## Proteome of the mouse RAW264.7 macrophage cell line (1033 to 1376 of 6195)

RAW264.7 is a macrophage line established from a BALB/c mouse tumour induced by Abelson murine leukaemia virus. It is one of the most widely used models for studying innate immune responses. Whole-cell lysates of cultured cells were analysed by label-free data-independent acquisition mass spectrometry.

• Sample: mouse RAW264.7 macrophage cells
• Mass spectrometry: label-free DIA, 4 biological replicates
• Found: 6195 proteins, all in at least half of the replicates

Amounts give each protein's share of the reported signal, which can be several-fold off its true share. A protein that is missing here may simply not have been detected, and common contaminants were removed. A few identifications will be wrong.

rank,symbol,amount (ppm)
1033,Gns,120
1034,Gcn1,120
1035,Dhcr7,120
1036,Nudt5,120
1037,Cyp51a1,120
1038,Hibadh,120
1039,Csnk2b,120
1040,Vapb,120
1041,Uso1,120
1042,Dnaja1,120
1043,Anpep,120
1044,Sugt1,120
1045,Naa50,120
1046,Cltb,120
1047,Grn,120
1048,Ndufs8,120
1049,Anxa3,120
1050,Flnb,120
1051,Tsr1,120
1052,Coro7,120
1053,Mrpl39,120
1054,Ndufa10,120
1055,Eif3f,120
1056,Copg1,120
1057,Plek,120
1058,U2surp,120
1059,Rexo2,120
1060,Ppp2r2a,120
1061,Gnb1,120
1062,Ilf3,120
1063,Rdx,120
1064,Gfus,120
1065,Dcps,110
1066,Mrpl15,110
1067,Rsu1,110
1068,Vps13c,110
1069,Tfrc,110
1070,Cluh,110
1071,Ddi2,110
1072,Nptn,110
1073,Mrps25,110
1074,Pak3/Pak2,110
1075,Surf6,110
1076,Vps29,110
1077,Bola2,110
1078,Nhp2,110
1079,Tfam,110
1080,Isg15,110
1081,Ebna1bp2,110
1082,Niban1,110
1083,Gtpbp4,110
1084,Swap70,110
1085,Psmd9,110
1086,Bzw2,110
1087,Itgb1,110
1088,Btk,110
1089,Adsl,110
1090,Psmd5,110
1091,Lcp2,110
1092,Aip,110
1093,Anxa6,110
1094,Nadk,110
1095,Esyt1,110
1096,Vma22,110
1097,Sec11c,110
1098,Chordc1,110
1099,Rad23b,110
1100,Trim25,110
1101,Ubap2l,110
1102,Rrp12,110
1103,Mrps5,110
1104,Dnajc3,110
1105,Brix1,110
1106,Dnm1/Dnm2/Dnm3,110
1107,Cox5b,110
1108,Mrps28,110
1109,Hadh,110
1110,Lmnb2,110
1111,Naa15,110
1112,Rae1,110
1113,Acads,110
1114,Ccdc47,110
1115,Pgrmc2,110
1116,Ddx46,110
1117,Emc8,110
1118,Chmp1a,110
1119,Ndufb4,110
1120,Napa,110
1121,G3bp2,110
1122,Ddb1,110
1123,Baz2a,110
1124,Gatm,110
1125,Mmut,110
1126,H2-L/H2-D1,110
1127,Hk2,110
1128,Vav1,110
1129,Srp54,110
1130,Srpk1,110
1131,Hcfc1,110
1132,Eif2a,110
1133,Pura,110
1134,Gfm1,110
1135,Tpr,110
1136,Tomm70,110
1137,Nup85,110
1138,Arf4,110
1139,Arhgap1,110
1140,Septin9,110
1141,Grhpr,100
1142,Pgp,100
1143,Gtf2f1,100
1144,Hnrnph2,100
1145,Celf2,100
1146,Prkaca/Prkacb,100
1147,Emd,100
1148,Tbc1d15,100
1149,Rbpj,100
1150,Pls1/Pls3,100
1151,Pfdn2,100
1152,Eci1,100
1153,Cdk1,100
1154,Mesd,100
1155,Alg5,100
1156,Tpm4,100
1157,Acat2,100
1158,Smc4,100
1159,Elmo1,100
1160,Smc3,100
1161,Gmppb,100
1162,Smc1a,100
1163,Plxnb2,100
1164,Slc25a13,100
1165,Purb,100
1166,Nagk,100
1167,Dhrs1,100
1168,Vps4b,100
1169,Sf3a1,100
1170,Vrk1,100
1171,Fads1,100
1172,Pycr3,100
1173,Larp4,100
1174,Hnrnpdl,100
1175,Psma3,100
1176,Nup155,100
1177,Sf3a2,100
1178,Utp18,100
1179,Myo1f,100
1180,Eif2ak2,100
1181,Psmg1,100
1182,Pin4,100
1183,Smc2,100
1184,Nup93,100
1185,Dock2,100
1186,Ccar1,100
1187,Plcg2,100
1188,Actn1,100
1189,Mvd,100
1190,Jpt2,100
1191,Hmga1,99
1192,Ndufs7,99
1193,Epb41l2,99
1194,Pdxdc1,99
1195,Ap2m1,99
1196,Prmt1,99
1197,Fam98b,99
1198,Bcat1,98
1199,Polr2c,98
1200,Gcc1,98
1201,Arap1,98
1202,Sec23b,98
1203,Ppp1r18,98
1204,Clint1,98
1205,Dnm1l,98
1206,Ptpa,98
1207,Dnm2,98
1208,Mpst,98
1209,Ddrgk1,98
1210,Pnn,98
1211,Psmb5,97
1212,Aup1,97
1213,Nedd8,97
1214,Letm1,97
1215,Ca2,97
1216,Akr7a2,97
1217,Rap1b,97
1218,Arglu1,96
1219,Actl6a,96
1220,Lsm8,96
1221,Ppp1r7,96
1222,Rgs10,96
1223,Uchl3,96
1224,Tmx1,96
1225,Tmem43,96
1226,Ncstn,96
1227,Slc25a1,96
1228,Chmp2a,96
1229,Copb1,96
1230,Ddx18,96
1231,Prrc1,95
1232,Mrto4,95
1233,Snx6,95
1234,Glrx,95
1235,Dok3,95
1236,Prkcd,95
1237,Mydgf,95
1238,Sgta,94
1239,Ndufa8,94
1240,Ppp5c,94
1241,Myo1c,94
1242,Pnp,94
1243,Kpna1,94
1244,Tm9sf2,94
1245,Sae1,94
1246,Cherp,94
1247,Shtn1,94
1248,Gatad2b,93
1249,Rangap1,93
1250,Ak4,93
1251,Srsf4,93
1252,Arhgap45,93
1253,Acot2,93
1254,Raver1,93
1255,Rtn4,93
1256,Ide,92
1257,Blmh,92
1258,Usp7,92
1259,Cmc2,92
1260,Ctnnd1,92
1261,Cops8,92
1262,Gyg1,92
1263,Timm13,92
1264,Psmb8,92
1265,Slc25a24,92
1266,Ndufa13,92
1267,Ranbp3,91
1268,Pafah1b3,91
1269,Mrpl58,91
1270,Ugp2,91
1271,Cpne3,91
1272,FAM120A,91
1273,Ipo5,91
1274,Ipo4,91
1275,Lsm6,91
1276,Ube2q1,91
1277,Apool,91
1278,Rab8a,90
1279,Cst3,90
1280,Oas3,90
1281,Max,90
1282,Mrps23,90
1283,Mrps16,90
1284,Npepps,90
1285,Qki,90
1286,Mtx1,90
1287,Agps,90
1288,Tmod3,90
1289,Slirp,90
1290,Gnl3,90
1291,Lamp2,89
1292,Itpa,89
1293,Pak1,89
1294,Pbdc1,89
1295,Pmpcb,89
1296,Ddx6,89
1297,Lig1,89
1298,Mapkapk2,89
1299,Ndufa6,89
1300,Ralb,89
1301,Acsl4,88
1302,Snrpb2,88
1303,Lta4h,88
1304,Dnajc2,88
1305,Eif3j1/Eif3j2,88
1306,Lgals3bp,88
1307,Lrrfip1,88
1308,Umps,88
1309,Sart3,88
1310,Pabpn1,88
1311,Mat2b,87
1312,Rnf213,87
1313,Plin3,87
1314,Mob1b/Mob1a,87
1315,Stub1,87
1316,Thop1,87
1317,Clpp,87
1318,Sh3glb1,87
1319,Faf1,86
1320,Metap1,86
1321,Cdk4,86
1322,Ufd1,86
1323,Ak3,86
1324,Nucb1,86
1325,Sdcbp,86
1326,Oxa1l,86
1327,Atad3a,86
1328,Btf3l4,86
1329,Psmd7,85
1330,Snx9,85
1331,Impdh1,85
1332,Ddx19a,85
1333,Nxf1,85
1334,Dpf2,85
1335,Naa10,85
1336,Cdk2,85
1337,Timm44,85
1338,B4galnt1,85
1339,Rab10,85
1340,Sms,85
1341,Cbx1,85
1342,Ciapin1,85
1343,Naa11/Naa10,85
1344,Dstn,84
1345,Mrpl38,84
1346,Vta1,84
1347,Ssrp1,84
1348,Myo1e,84
1349,Atp6v1d,84
1350,Nub1,84
1351,Echs1,84
1352,Nup214,84
1353,Apobr,84
1354,Map4,84
1355,Pdlim5,84
1356,Gtf2i,84
1357,Ftsj3,83
1358,Anxa11,83
1359,Arhgap17,83
1360,Smarca1/Smarca5,83
1361,Mrpl23,83
1362,Tm9sf3,83
1363,Pcmt1,83
1364,Fam50a,83
1365,Gba1,83
1366,Lyz1,83
1367,Banf1,83
1368,Rab2a/Rab2b,83
1369,Msto1,83
1370,Map1s,83
1371,Prpf40a,83
1372,Prmt5,83
1373,Ist1,82
1374,Stxbp2,82
1375,Pls3,82
1376,Dok2,82